# Oxidoreductase (PA4017) in Pseudomonas aeruginosa

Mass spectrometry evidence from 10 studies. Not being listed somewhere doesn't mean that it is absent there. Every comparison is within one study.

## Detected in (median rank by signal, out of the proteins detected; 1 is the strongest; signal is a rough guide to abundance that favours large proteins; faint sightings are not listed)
* cultured cells (Pseudomonas aeruginosa with Pseudomonas phage phiKZ)  no. 1200 of 3300 (1 study)
* cultured cells  no. 1100 of 3100 (8 studies, middle half 1000 to 1300)
* cultured cells (Pseudomonas aeruginosa with Pseudomonas phage WCHPA-P1)  no. 1700 of 3400 (1 study)

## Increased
* Pseudomonas aeruginosa clinical isolate LESB58 grown in cation-adjusted Mueller-Hinton broth | hydrogen peroxide (2 h) vs untreated 2 h control | 1.6x (n=4)
* Pseudomonas aeruginosa PAO1 cells | 10 µM D3 vs DMSO | 1.6x (n=4)

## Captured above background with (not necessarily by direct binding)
* probe-labelled, biotin-enriched proteins from Pseudomonas aeruginosa PAO1 cells | heme probe IW02 vs DMSO | 3.1x (n=4)